**blc (Outer membrane lipoprotein Blc) in Pseudomonas aeruginosa**

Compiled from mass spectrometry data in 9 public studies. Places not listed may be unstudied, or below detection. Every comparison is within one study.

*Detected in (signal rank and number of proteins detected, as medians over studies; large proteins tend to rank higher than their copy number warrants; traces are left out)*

* cultured cells (Pseudomonas aeruginosa with Pseudomonas phage WCHPA-P1) [no. 980 of 3400 (1 study)]
* cultured cells [no. 1400 of 3800 (7 studies, 1100 to 2300)]
* cultured cells (Pseudomonas aeruginosa with Pseudomonas phage phiKZ) [no. 1900 of 3300 (1 study)]

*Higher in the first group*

* carbenicillin (4 h) vs untreated 4 h control — Pseudomonas aeruginosa clinical isolate LESB58 grown in cation-adjusted Mueller-Hinton broth — 21× (n=4)

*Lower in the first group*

* nutrient-replete growth vs 48 h nitrogen starvation — Pseudomonas aeruginosa UCBPP-PA14 cells in MOPS minimal medium — 2.6× (n=4)